Oryza sativa Glutathione hydrolase (Os04g0457500)

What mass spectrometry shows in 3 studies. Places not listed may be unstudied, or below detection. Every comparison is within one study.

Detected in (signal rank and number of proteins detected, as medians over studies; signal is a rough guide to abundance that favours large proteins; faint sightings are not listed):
leaf — #2400 of 7000 (2 studies, 1200 to 3700)
shoot (Oryza sativa with Rhizoctonia solani) — #2100 of 4300 (1 study)
shoot — #2200 of 4300 (1 study)